## Proteins in mucus from the pig terminal ileum [1-469 of 3287]

Mucus was collected with a spatula within 8 cm of the ileocecal valve in a fasted Landrace pig slaughtered for meat. Proteins were deglycosylated with PNGase, digested and quantified label-free by mass spectrometry. The terminal ileum is where most bile acids are reabsorbed.

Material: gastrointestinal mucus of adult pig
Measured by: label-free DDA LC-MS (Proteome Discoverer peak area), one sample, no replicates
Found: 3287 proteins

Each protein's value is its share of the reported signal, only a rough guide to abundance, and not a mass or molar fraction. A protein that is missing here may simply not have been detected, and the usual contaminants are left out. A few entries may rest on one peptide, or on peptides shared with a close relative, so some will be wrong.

1. KRT8, IF rod domain-containing protein | 3.1%
2. ACTG1, Actin gamma 1 | 2.6%
3. A0A287A7G8, Histone H2B | 1.9%
4. HIST1H1D, Histone cluster 1 H1 family member d | 1.9%
5. EEF1A1, Elongation factor 1-alpha | 1.5%
6. KRT20, Keratin, type I cytoskeletal 20 | 1.5%
7. AGR2, Anterior gradient 2, protein disulphide isomerase family member | 1.4%
8. MUC2, Uncharacterized protein | 1.1%
9. KRT7, Keratin 7 | 1.1%
10. CLCA1, Calcium-activated chloride channel regulator 1 | 0.99%
11. FABP6, Gastrotropin | 0.92%
12. A0A287B626, Ig-like domain-containing protein | 0.88%
13. Q29126, Protein WAP-3 | 0.83%
14. LOC102159655, Histone H2A | 0.76%
15. HIST1H2AC, Histone H2A | 0.76%
16. P62802, Histone H4 | 0.74%
17. ALB, Serum albumin | 0.72%
18. ATP5F1B, ATP synthase subunit beta | 0.72%
19. LMNA, Lamin isoform A | 0.71%
20. HSPA5, Endoplasmic reticulum chaperone BiP | 0.67%
21. HSPA8, Uncharacterized protein | 0.66%
22. KRT18, Keratin 18 | 0.64%
23. YWHAZ, 14-3-3 protein zeta/delta | 0.64%
24. FCGBP, Uncharacterized protein | 0.61%
25. TUBA4A, Tubulin alpha chain | 0.6%
26. YWHAB, Tyrosine 3-monooxygenase/tryptophan 5-monooxygenase activation protein beta | 0.58%
27. UBC, Polyubiquitin-C | 0.54%
28. LOC100737030, IF rod domain-containing protein | 0.54%
29. ATP5F1A, ATP synthase subunit alpha | 0.54%
30. GSTP1, Glutathione S-transferase P | 0.53%
31. ALDOA, Fructose-bisphosphate aldolase | 0.52%
32. VIL1, Villin-1 | 0.47%
33. CFL1, Cofilin-1 | 0.47%
34. P16225, Sodium/potassium ATPase inhibitor SPAI-2 | 0.46%
35. HSPA1L, Heat shock 70 kDa protein 1-like | 0.45%
36. LOC102160938, Histone domain-containing protein | 0.44%
37. A0A0A0MY58, Ig-like domain-containing protein | 0.44%
38. HSP90B1, Endoplasmin | 0.43%
39. CRK, CRK proto-oncogene, adaptor protein | 0.41%
40. CES1, Uncharacterized protein | 0.41%
41. ANXA2, Annexin A2 | 0.39%
42. ALDOB, Fructose-bisphosphate aldolase | 0.39%
43. TUBB, Tubulin beta chain | 0.37%
44. HSP90AB1, Heat shock protein 90 alpha family class B member 1 | 0.37%
45. HSP90AA1, Heat shock protein HSP 90-alpha | 0.36%
46. MDH2, Malate dehydrogenase, mitochondrial | 0.36%
47. HSPA1B, Heat shock 70 kDa protein 1B | 0.36%
48. P4HB, Protein disulfide-isomerase | 0.36%
49. PFN1, Uncharacterized protein | 0.35%
50. HNRNPA2B1, Heterogeneous nuclear ribonucleoprotein A2/B1 | 0.35%
51. HNRNPA1, Heterogeneous nuclear ribonucleoprotein A1 | 0.34%
52. ENO1, Alpha-enolase isoform 1 | 0.34%
53. PKM, Uncharacterized protein | 0.33%
54. LGALS2, Galectin | 0.33%
55. A0A287ATT2, Ig-like domain-containing protein | 0.33%
56. PDIA3, Protein disulfide-isomerase | 0.32%
57. GAPDH, Glyceraldehyde-3-phosphate dehydrogenase | 0.32%
58. LOC100739163, Uncharacterized protein | 0.31%
59. YWHAQ, Tyrosine 3-monooxygenase/tryptophan 5-monooxygenase activation protein theta | 0.29%
60. TKT, Transketolase | 0.28%
61. LGALS3BP, Galectin 3 binding protein | 0.28%
62. PDIA4, Protein disulfide-isomerase | 0.27%
63. TUBA1A, Tubulin alpha-1A chain | 0.26%
64. LDHA, L-lactate dehydrogenase A chain | 0.25%
65. PRDX1, Peroxiredoxin 1 | 0.25%
66. LGALS4, Galectin-4 | 0.24%
67. ALDH1A1, Aldehyde dehydrogenase 1 family member A1 | 0.24%
68. ALDOC, Aldolase, fructose-bisphosphate C | 0.24%
69. F2Z5K9, Histone domain-containing protein | 0.24%
70. HSPD1, Uncharacterized protein | 0.23%
71. YWHAG, Tyrosine 3-monooxygenase/tryptophan 5-monooxygenase activation protein gamma | 0.23%
72. YWHAH, Tyrosine 3-monooxygenase/tryptophan 5-monooxygenase activation protein eta | 0.23%
73. ITLN2, Intelectin 2 | 0.21%
74. ANPEP, Aminopeptidase | 0.21%
75. CANX, Calnexin | 0.21%
76. IDH1, Isocitrate dehydrogenase | 0.21%
77. ATP5MF, ATP synthase subunit f, mitochondrial | 0.21%
78. JCHAIN, Joining chain of multimeric IgA and IgM | 0.21%
79. A0A287A4Y3, Ig-like domain-containing protein | 0.2%
80. TUBB4B, Tubulin beta 4B class IVb | 0.2%
81. PIGR, Polymeric immunoglobulin receptor | 0.2%
82. TUBB2B, Tubulin beta-2A chain | 0.2%
83. TF, Serotransferrin | 0.2%
84. ATP1A1, Sodium/potassium-transporting ATPase subunit alpha-1 | 0.2%
85. SOD1, Superoxide dismutase [Cu-Zn] | 0.19%
86. PTBP1, Polypyrimidine tract-binding protein 1 | 0.19%
87. ALDH9A1, 4-trimethylaminobutyraldehyde dehydrogenase | 0.19%
88. RPLP0, Large ribosomal subunit protein uL10 | 0.19%
89. ANXA4, Annexin A4 | 0.18%
90. CLTC, Clathrin heavy chain | 0.18%
91. AHNAK, Uncharacterized protein | 0.18%
92. LOC100152135, Histone H2B | 0.18%
93. FABP1, Fatty acid-binding protein, liver | 0.18%
94. HNRNPL, Heterogeneous nuclear ribonucleoprotein L | 0.18%
95. ATP5PB, ATP synthase peripheral stalk-membrane subunit b | 0.17%
96. BRCA1, BRCA1 DNA repair associated | 0.17%
97. PGAM1, Phosphoglycerate mutase | 0.17%
98. NPM1, Nucleophosmin 1 | 0.17%
99. SERPINB1, Leukocyte elastase inhibitor | 0.17%
100. EZR, Ezrin | 0.16%
101. EEF2, Eukaryotic translation elongation factor 2 | 0.16%
102. A0A287B5C1, Uncharacterized protein | 0.16%
103. LMNB1, Lamin B1 | 0.16%
104. RPL31, Large ribosomal subunit protein eL31 | 0.16%
105. RPS3A, 40S ribosomal protein S3a | 0.16%
106. OAT, Uncharacterized protein | 0.16%
107. LAP3, Cytosol aminopeptidase | 0.15%
108. ACO2, Aconitate hydratase, mitochondrial | 0.15%
109. TUBB3, Tubulin beta chain | 0.15%
110. TUBB6, Tubulin beta chain | 0.15%
111. HNRNPU, Heterogeneous nuclear ribonucleoprotein U | 0.15%
112. TPI1, Triosephosphate isomerase | 0.15%
113. HNRNPK, Heterogeneous nuclear ribonucleoprotein K isoform c | 0.14%
114. RPL15, Ribosomal protein L15 | 0.14%
115. LCP1, Lymphocyte cytosolic protein 1 | 0.14%
116. C3, Complement C3 | 0.14%
117. ARF4, ADP ribosylation factor 4 | 0.14%
118. HMGA1, High mobility group AT-hook 1 | 0.14%
119. MDH1, Malate dehydrogenase, cytoplasmic | 0.14%
120. CFL2, Cofilin-2 | 0.14%
121. VCP, Transitional endoplasmic reticulum ATPase | 0.14%
122. RPL4, 60S ribosomal protein L4 | 0.14%
123. GPI, Glucose-6-phosphate isomerase | 0.13%
124. HNRNPM, Heterogeneous nuclear ribonucleoprotein M | 0.13%
125. A0A075B7I6, Ig-like domain-containing protein | 0.13%
126. BPI, Bactericidal permeability increasing protein | 0.13%
127. LOC110258364, Cysteine-rich protein 1 | 0.13%
128. RAB1A, Ras-related protein Rab-1A | 0.13%
129. NONO, Non-POU domain containing octamer binding | 0.13%
130. MAOA, Amine oxidase [flavin-containing] A | 0.13%
131. HSPA9, Heat shock protein family A (Hsp70) member 9 | 0.13%
132. HBB, Hemoglobin subunit beta | 0.13%
133. PCBP1, Poly(rC) binding protein 1 | 0.13%
134. PGK1, Phosphoglycerate kinase | 0.13%
135. PDIA6, Uncharacterized protein | 0.13%
136. HSPE1, Uncharacterized protein | 0.12%
137. RAB1B, Ras-related protein Rab-1B | 0.12%
138. PSME2, Proteasome activator complex subunit 2 | 0.12%
139. ECHS1, Enoyl-CoA hydratase, mitochondrial | 0.12%
140. RPS28, Small ribosomal subunit protein eS28 | 0.12%
141. SLA-7, Ig-like domain-containing protein | 0.12%
142. FLNB, Filamin B | 0.12%
143. HNRNPAB, Heterogeneous nuclear ribonucleoprotein A/B isoform b | 0.12%
144. SSB, Lupus La protein | 0.12%
145. UQCRC2, Ubiquinol-cytochrome c reductase core protein 2 | 0.12%
146. RPL28, Ribosomal protein L28 | 0.12%
147. SI, Sucrase-isomaltase, intestinal | 0.12%
148. CAP1, Adenylyl cyclase-associated protein | 0.12%
149. ATP5F1C, ATP synthase subunit gamma | 0.12%
150. MYL6, Myosin light polypeptide 6 | 0.12%
151. CDH17, Cadherin 17 | 0.12%
152. DHX9, ATP-dependent RNA helicase A | 0.12%
153. MYO1A, Myosin IA | 0.11%
154. RPL8, Uncharacterized protein | 0.11%
155. MSN, Moesin | 0.11%
156. HIST1H1E, Histone cluster 1 H1 family member e | 0.11%
157. RAN, GTP-binding nuclear protein Ran | 0.11%
158. RPS8, 40S ribosomal protein S8 | 0.11%
159. SRSF1, Serine/arginine-rich splicing factor 1 | 0.11%
160. CALR, Calreticulin | 0.11%
161. COX6C, Cytochrome c oxidase subunit 6C | 0.11%
162. ATP5MG, ATP synthase subunit | 0.11%
163. RPL23A, Ribosomal protein L23a | 0.11%
164. ARHGDIB, Uncharacterized protein | 0.11%
165. ARHGDIA, Rho GDP dissociation inhibitor alpha | 0.11%
166. LOC100155249, IF rod domain-containing protein | 0.11%
167. RPL3, 60S ribosomal protein L3 | 0.11%
168. NCL, Nucleolin | 0.11%
169. CORO1A, Coronin-1A | 0.11%
170. RPS19, Small ribosomal subunit protein eS19 | 0.1%
171. CPS1, Carbamoyl-phosphate synthase 1 | 0.1%
172. RPL21, Large ribosomal subunit protein eL21 | 0.1%
173. RPS9, 40S ribosomal protein S9 | 0.1%
174. HNRNPF, Heterogeneous nuclear ribonucleoprotein F | 0.1%
175. HBA, Hemoglobin subunit alpha | 0.1%
176. CLIC1, Chloride intracellular channel protein | 0.1%
177. ASS1, Argininosuccinate synthase 1 | 0.1%
178. PRDX5, Uncharacterized protein | 0.099%
179. RPN2, Dolichyl-diphosphooligosaccharide--protein glycosyltransferase subunit 2 | 0.099%
180. IDH2, Isocitrate dehydrogenase [NADP], mitochondrial | 0.098%
181. LTA4H, Leukotriene A(4) hydrolase | 0.098%
182. ARPC4, Actin-related protein 2/3 complex subunit 4 | 0.098%
183. ETFA, Electron transfer flavoprotein subunit alpha | 0.097%
184. A0A286ZRB3, Histone domain-containing protein | 0.097%
185. ACTN4, Actinin alpha 4 | 0.096%
186. A0A5G2QXT5, Ig-like domain-containing protein | 0.096%
187. RPS11, Ribosomal protein S11 | 0.096%
188. RPL18, Large ribosomal subunit protein eL18 | 0.096%
189. RAB4B, Uncharacterized protein | 0.096%
190. RAB4A, RAB4A, member RAS oncogene family | 0.096%
191. RAB33B, RAB33B, member RAS oncogene family | 0.096%
192. HNRNPA3, Heterogeneous nuclear ribonucleoprotein A3 | 0.095%
193. ANXA11, Annexin | 0.095%
194. A0A286ZYQ7, Ig-like domain-containing protein | 0.094%
195. HADH, Hydroxyacyl-coenzyme A dehydrogenase, mitochondrial | 0.094%
196. ANXA13, Annexin | 0.094%
197. SCIN, Adseverin | 0.093%
198. ATP5IF1, ATPase inhibitor, mitochondrial | 0.093%
199. GSN, Gelsolin | 0.093%
200. EPCAM, Uncharacterized protein | 0.093%
201. RPS7, 40S ribosomal protein S7 | 0.091%
202. A0A286ZTM7, Uncharacterized protein | 0.091%
203. CKMT1A, Creatine kinase U-type, mitochondrial isoform 1 | 0.09%
204. SUCLG2, Succinate--CoA ligase | 0.09%
205. RPS18, Small ribosomal subunit protein uS13 | 0.089%
206. S100A6, Protein S100 | 0.088%
207. EEF1D, Eukaryotic translation elongation factor 1 delta | 0.088%
208. CKB, Creatine kinase B-type | 0.087%
209. ENPEP, Glutamyl aminopeptidase | 0.087%
210. AHSG, Alpha-2-HS-glycoprotein | 0.087%
211. STAT1, Signal transducer and activator of transcription 1 | 0.087%
212. RPL37A, Uncharacterized protein | 0.086%
213. SORD, Sorbitol dehydrogenase | 0.085%
214. MYH9, Myosin heavy chain 9 | 0.084%
215. RPS26, Small ribosomal subunit protein eS26 | 0.084%
216. HNRNPH1, Heterogeneous nuclear ribonucleoprotein H1 | 0.084%
217. SQOR, Uncharacterized protein | 0.083%
218. CS, Citrate synthase, mitochondrial | 0.083%
219. NDUFS5, Uncharacterized protein | 0.082%
220. PEBP1, Uncharacterized protein | 0.082%
221. SFPQ, Splicing factor proline and glutamine rich | 0.082%
222. RPL5, 60S ribosomal protein L5 | 0.082%
223. RPL7, Uncharacterized protein | 0.081%
224. RPSA, 40S ribosomal protein SA | 0.081%
225. SPTBN1, Spectrin beta chain | 0.08%
226. ATP4A, Potassium-transporting ATPase alpha chain 1 | 0.079%
227. SOD2, Superoxide dismutase | 0.078%
228. MAOB, Amine oxidase | 0.077%
229. CAMK2D, Calcium/calmodulin-dependent protein kinase type II subunit delta | 0.077%
230. LOC106504545, SERPIN domain-containing protein | 0.077%
231. CFB, Complement factor B | 0.076%
232. SERPINA3-2, SERPIN domain-containing protein | 0.076%
233. RPS4X, 40S ribosomal protein S4 | 0.076%
234. CNDP2, Carnosine dipeptidase 2 | 0.075%
235. RPL29, Large ribosomal subunit protein eL29 | 0.075%
236. CLDN3, Uncharacterized protein | 0.075%
237. MVP, Major vault protein | 0.074%
238. SLA-2, Ig-like domain-containing protein | 0.074%
239. SERPINB6, Serpin B6 | 0.074%
240. APOA1, Apolipoprotein A-I | 0.073%
241. PLA2G2A, Phospholipase A(2) | 0.073%
242. GFPT1, Glutamine--fructose-6-phosphate transaminase 1 | 0.072%
243. LOC100624650, Large ribosomal subunit protein uL6 | 0.071%
244. PPIA, Peptidyl-prolyl cis-trans isomerase A | 0.071%
245. ATP1A3, Uncharacterized protein | 0.071%
246. GDI2, Rab GDP dissociation inhibitor beta | 0.071%
247. RPL36A, Large ribosomal subunit protein eL42 | 0.07%
248. EIF4A1, Eukaryotic translation initiation factor 4A1 | 0.069%
249. RAB10, Uncharacterized protein | 0.069%
250. RPL7A, 60S ribosomal protein L7a | 0.069%
251. PRKCSH, Glucosidase 2 subunit beta isoform 2 | 0.069%
252. TUFM, Elongation factor Tu | 0.069%
253. GLUD1, Glutamate dehydrogenase 1, mitochondrial | 0.068%
254. RPL35, Large ribosomal subunit protein uL29 | 0.067%
255. RPL27A, 60S ribosomal protein L27a | 0.067%
256. TPD52, Tumor protein D52 isoform 5 | 0.067%
257. CMPK1, UMP-CMP kinase | 0.067%
258. MYO1B, Myosin IB | 0.067%
259. LOC100738425, Multidrug resistance-associated protein 4 | 0.067%
260. PLS3, Plastin 3 | 0.067%
261. ATP5PD, Uncharacterized protein | 0.067%
262. TSPAN1, Tetraspanin | 0.066%
263. SLC25A5, ADP/ATP translocase 2 | 0.066%
264. SLC25A6, ADP/ATP translocase 3 | 0.066%
265. PRDX3, Uncharacterized protein | 0.066%
266. PGM2, Phosphoglucomutase 2 | 0.066%
267. MATR3, Uncharacterized protein | 0.065%
268. RDX, Radixin | 0.065%
269. RPL32, Large ribosomal subunit protein eL32 | 0.065%
270. SLC25A3, Uncharacterized protein | 0.065%
271. MYH14, Myosin heavy chain 14 | 0.065%
272. HADHA, Trifunctional enzyme subunit alpha, mitochondrial | 0.064%
273. GOT2, Aspartate aminotransferase | 0.063%
274. Jup, Junction plakoglobin | 0.063%
275. ACTR2, Actin related protein 2 | 0.063%
276. UBA1, Ubiquitin like modifier activating enzyme 1 | 0.063%
277. BRI3BP, BRI3 binding protein | 0.063%
278. RPS2, Ribosomal protein S2 | 0.063%
279. RPL13A, 60S ribosomal protein L13a | 0.063%
280. MT-CO2, Cytochrome c oxidase subunit 2 | 0.062%
281. SNRPG, Small nuclear ribonucleoprotein G | 0.062%
282. B2M, Beta-2-microglobulin | 0.061%
283. TAGLN2, Uncharacterized protein | 0.061%
284. PRDX4, Peroxiredoxin-4 | 0.061%
285. RPS5, 40S ribosomal protein S5 | 0.061%
286. PRDX6, Peroxiredoxin-6 | 0.06%
287. PHB, Prohibitin | 0.06%
288. AKR7A2, Uncharacterized protein | 0.06%
289. PPIB, Peptidyl-prolyl cis-trans isomerase | 0.06%
290. ILF3, Interleukin enhancer binding factor 3 | 0.06%
291. EFTUD2, Elongation factor Tu GTP binding domain containing 2 | 0.06%
292. UBE2NL, Ubiquitin conjugating enzyme E2 N like (gene/pseudogene) | 0.06%
293. ARRB1, Arrestin beta 1 | 0.059%
294. RAB6A, RAB6A, member RAS oncogene family | 0.059%
295. HSPB1, Heat shock protein beta-1 | 0.059%
296. LOC106504547, SERPIN domain-containing protein | 0.058%
297. ATP5PO, ATP synthase subunit O, mitochondrial | 0.058%
298. TXNDC5, Thioredoxin domain containing 5 | 0.058%
299. CDH1, Uncharacterized protein | 0.058%
300. CYC1, Cytochrome c1 | 0.058%
301. AOC1, Diamine oxidase [copper-containing] | 0.058%
302. PPIE, Peptidyl-prolyl cis-trans isomerase E | 0.057%
303. HMGB2, High mobility group protein B2 | 0.057%
304. ACTN1, Uncharacterized protein | 0.057%
305. GDI1, Rab GDP dissociation inhibitor | 0.057%
306. HADHB, Uncharacterized protein | 0.057%
307. GMDS, GDP-mannose 4,6-dehydratase | 0.056%
308. PRDX2, Peroxiredoxin-2 | 0.056%
309. SPTAN1, Spectrin alpha, non-erythrocytic 1 | 0.056%
310. EIF4A2, Eukaryotic translation initiation factor 4A2 | 0.056%
311. PDHA1, Pyruvate dehydrogenase E1 component subunit alpha, somatic form, mitochondrial | 0.056%
312. GANAB, Neutral alpha-glucosidase AB | 0.055%
313. SET, Uncharacterized protein | 0.055%
314. MARCKS, Myristoylated alanine rich protein kinase C substrate | 0.054%
315. SLC51A, Solute carrier family 51 alpha subunit | 0.054%
316. SDHB, Succinate dehydrogenase [ubiquinone] iron-sulfur subunit, mitochondrial | 0.054%
317. SSR3, Signal sequence receptor subunit 3 | 0.054%
318. GPX2, Glutathione peroxidase | 0.054%
319. C1QBP, Complement C1q binding protein | 0.054%
320. HDGF, Heparin binding growth factor | 0.053%
321. CASP3, Caspase-3 | 0.053%
322. ALDH2, Aldehyde dehydrogenase, mitochondrial | 0.052%
323. RRBP1, Ribosome binding protein 1 | 0.052%
324. ERP29, Endoplasmic reticulum resident protein 29 | 0.052%
325. CAMK2G, Calcium/calmodulin dependent protein kinase II gamma | 0.052%
326. SLC9A3R1, Na(+)/H(+) exchange regulatory cofactor NHE-RF | 0.052%
327. NDUFS3, NADH dehydrogenase ubiquinone iron-sulfur protein 3, mitochondrial | 0.052%
328. LIMA1, LIM domain and actin-binding protein 1 | 0.052%
329. TAGLN, Transgelin | 0.051%
330. OLFM4, Olfactomedin 4 | 0.051%
331. FAU, Small ribosomal subunit protein eS30 | 0.051%
332. DDX39B, Spliceosome RNA helicase DDX39B | 0.051%
333. SLC25A4, Solute carrier family 25 member 4 | 0.051%
334. LDHB, L-lactate dehydrogenase B chain | 0.05%
335. LAD1, Uncharacterized protein | 0.05%
336. TRAP1, Uncharacterized protein | 0.05%
337. DYNC1H1, Dynein cytoplasmic 1 heavy chain 1 | 0.05%
338. HNRNPA0, Heterogeneous nuclear ribonucleoprotein A0 | 0.05%
339. GSDMB, Gasdermin B | 0.049%
340. A0A287ARG2, UBIQUITIN_CONJUGAT_2 domain-containing protein | 0.049%
341. C19orf10, Myeloid derived growth factor | 0.049%
342. KPNB1, Importin subunit beta-1 | 0.049%
343. ATP1B1, Sodium/potassium-transporting ATPase subunit beta-1 | 0.049%
344. RPL26L1, 60S ribosomal protein L26-like 1 isoform X1 | 0.049%
345. ILF2, Interleukin enhancer-binding factor 2 | 0.049%
346. RAB43, RAB43, member RAS oncogene family | 0.048%
347. UGT1A6, UDP-glucuronosyltransferase | 0.048%
348. PARK7, DJ-1 protein | 0.048%
349. RAB35, Uncharacterized protein | 0.048%
350. A0A286ZRV9, Ig-like domain-containing protein | 0.048%
351. UQCRC1, Ubiquinol-cytochrome c reductase core protein 1 | 0.048%
352. TCP1, Uncharacterized protein | 0.048%
353. A0A075B7I9, Ig-like domain-containing protein | 0.048%
354. PPP2R1A, Serine/threonine-protein phosphatase 2A 65 kDa regulatory subunit A alpha isoform | 0.047%
355. RPS25, 40S ribosomal protein S25 | 0.047%
356. OGDH, 2-oxoglutarate dehydrogenase, mitochondrial | 0.047%
357. U2AF2, U2 snRNP auxiliary factor large subunit | 0.047%
358. NDRG1, N-myc downstream regulated 1 | 0.046%
359. MYBBP1A, MYB binding protein 1a | 0.046%
360. AKR1A1, Aldo-keto reductase family 1 member A1 | 0.046%
361. RPS16, Small ribosomal subunit protein uS9 | 0.046%
362. TRIM35, Tripartite motif containing 35 | 0.045%
363. EPHX2, Bifunctional epoxide hydrolase 2 | 0.045%
364. HPX, Hemopexin | 0.045%
365. DSP, Desmoplakin | 0.045%
366. ELAVL1, ELAV-like protein | 0.045%
367. PPP1CA, Serine/threonine-protein phosphatase | 0.045%
368. LMNB2, Lamin B2 | 0.045%
369. RPS3, Small ribosomal subunit protein uS3 | 0.045%
370. BTNL2, Butyrophilin like 2 | 0.045%
371. PLS1, Plastin 1 | 0.044%
372. PFKP, 6-phosphofructokinase | 0.044%
373. ETHE1, ETHE1 persulfide dioxygenase | 0.044%
374. STT3A, STT3 oligosaccharyltransferase complex catalytic subunit A | 0.044%
375. ANP32A, Acidic leucine-rich nuclear phosphoprotein 32 family member A | 0.044%
376. COPB2, Coatomer subunit beta' | 0.044%
377. IMMT, Inner membrane mitochondrial protein | 0.043%
378. ERAP1, Aminopeptidase | 0.043%
379. YBX1, Y-box binding protein 1 | 0.043%
380. RRAS2, Uncharacterized protein | 0.043%
381. LETM1, Leucine zipper and EF-hand containing transmembrane protein 1 | 0.042%
382. LRPPRC, Leucine rich pentatricopeptide repeat containing | 0.042%
383. VIM, Vimentin | 0.042%
384. BCAP31, B cell receptor associated protein 31 | 0.042%
385. DES, Desmin | 0.042%
386. HNRNPUL2, Uncharacterized protein | 0.042%
387. ACSS1, Acetyl-coenzyme A synthetase 2-like, mitochondrial isoform 1 | 0.042%
388. ACADL, Long-chain specific acyl-CoA dehydrogenase, mitochondrial | 0.042%
389. RPN1, Dolichyl-diphosphooligosaccharide--protein glycosyltransferase subunit 1 | 0.042%
390. GSTA1, Uncharacterized protein | 0.042%
391. P51781, Glutathione S-transferase alpha M14 | 0.042%
392. CDC42, Cell division control protein 42 homolog | 0.042%
393. SDC1, Syndecan 1 | 0.042%
394. CYCS, Cytochrome c | 0.042%
395. LOC100622780, Thymopoietin | 0.042%
396. RPS15, 40S ribosomal protein S15 | 0.041%
397. SLC25A24, Uncharacterized protein | 0.041%
398. RBMX, RNA binding motif protein X-linked | 0.041%
399. COPS8, COP9 signalosome subunit 8 | 0.041%
400. WDR1, WD repeat domain 1 | 0.041%
401. DDOST, Dolichyl-diphosphooligosaccharide--protein glycosyltransferase 48 kDa subunit | 0.041%
402. RPS24, Uncharacterized protein | 0.041%
403. SPINK4, Serine protease inhibitor Kazal-type 4 | 0.04%
404. PYGM, Glycogen phosphorylase, muscle associated | 0.04%
405. MYH11, Myosin-11 | 0.04%
406. RPL13, 60S ribosomal protein L13 | 0.04%
407. NNT, NAD(P) transhydrogenase, mitochondrial isoform X1 | 0.04%
408. ME2, Malic enzyme 2 | 0.04%
409. SELENBP1, Selenium binding protein 1 | 0.04%
410. PCYOX1, Prenylcysteine oxidase 1 | 0.04%
411. SEC61A1, SEC61 translocon alpha 1 subunit | 0.039%
412. STIP1, Stress induced phosphoprotein 1 | 0.039%
413. PSMB3, Uncharacterized protein | 0.039%
414. OXCT1, Succinyl-CoA:3-ketoacid coenzyme A transferase 1, mitochondrial | 0.039%
415. RAD23B, RAD23 homolog B, nucleotide excision repair protein | 0.039%
416. ALDH6A1, Aldehyde dehydrogenase 6 family member A1 | 0.039%
417. MGAM, Maltase-glucoamylase | 0.038%
418. IQGAP1, IQ motif containing GTPase activating protein 1 | 0.038%
419. VDAC3, Voltage-dependent anion-selective channel protein 3 | 0.038%
420. OTC, Ornithine carbamoyltransferase, mitochondrial | 0.038%
421. SPCS2, Signal peptidase complex subunit 2 | 0.038%
422. SND1, Staphylococcal nuclease and tudor domain containing 1 | 0.038%
423. CCT5, Chaperonin containing TCP1 subunit 5 | 0.038%
424. A0A287AP95, Ig-like domain-containing protein | 0.037%
425. RPLP1, 60S acidic ribosomal protein P1 | 0.037%
426. FASN, Carrier domain-containing protein | 0.037%
427. CCT4, T-complex protein 1 subunit delta | 0.037%
428. COPB1, Coatomer subunit beta | 0.037%
429. ERH, Enhancer of rudimentary homolog | 0.036%
430. ARCN1, Archain 1 | 0.036%
431. CISD1, Uncharacterized protein | 0.036%
432. PDCD6IP, BRO1 domain-containing protein | 0.036%
433. FUS, FUS RNA binding protein | 0.036%
434. CAPN1, Calpain-1 catalytic subunit | 0.036%
435. UGGT1, UDP-glucose glycoprotein glucosyltransferase 1 | 0.036%
436. CCT3, T-complex protein 1 subunit gamma | 0.036%
437. HMGB1, High mobility group protein B1 | 0.036%
438. DHRS11, Uncharacterized protein | 0.036%
439. RPL6, Large ribosomal subunit protein eL6 | 0.036%
440. NME2, Nucleoside diphosphate kinase B | 0.035%
441. RAB7A, RAB7A, member RAS oncogene family | 0.035%
442. SRSF3, Serine and arginine rich splicing factor 3 | 0.035%
443. LASP1, LIM and SH3 domain protein 1 | 0.035%
444. FIS1, Mitochondrial fission 1 protein | 0.035%
445. RAB14, Ras-related protein Rab-14 | 0.034%
446. PSMA3, Proteasome subunit alpha 3 | 0.034%
447. TXNRD1, Thioredoxin reductase 1, cytoplasmic | 0.034%
448. PHB2, Uncharacterized protein | 0.034%
449. COPA, Coatomer subunit alpha | 0.034%
450. CD82, CD82 molecule | 0.034%
451. CTNND1, Catenin delta 1 | 0.034%
452. RPL26, Ribosomal protein L26 | 0.034%
453. A0A075B7H9, Ig-like domain-containing protein | 0.034%
454. SDHA, Succinate dehydrogenase [ubiquinone] flavoprotein subunit, mitochondrial | 0.034%
455. RPS17, Small ribosomal subunit protein eS17 | 0.034%
456. PHPT1, 14 kDa phosphohistidine phosphatase | 0.033%
457. RAB3D, RAB3D, member RAS oncogene family | 0.033%
458. EEF1G, Elongation factor 1-gamma | 0.033%
459. UAP1, UDP-N-acetylglucosamine pyrophosphorylase 1 | 0.033%
460. EIF3A, Eukaryotic translation initiation factor 3 subunit A | 0.033%
461. MAP4, Microtubule-associated protein | 0.033%
462. RAB3B, RAB3B, member RAS oncogene family | 0.033%
463. RAB8B, RAB8B, member RAS oncogene family | 0.032%
464. CHMP4B, Charged multivesicular body protein 4B | 0.032%
465. MYO7B, Myosin VIIB | 0.032%
466. PDHB, Uncharacterized protein | 0.032%
467. H2AFV, H2A histone family member V | 0.032%
468. MLEC, Uncharacterized protein | 0.032%
469. ALDH3A2, Aldehyde dehydrogenase | 0.032%

Gastrotropin (FABP6) ranks high. This ileal bile-acid-binding protein is a hallmark of the terminal ileum. The goblet-cell proteins MUC2, CLCA1, AGR2 and FCGBP are also prominent, as is the antimicrobial whey-acidic-protein WAP-3.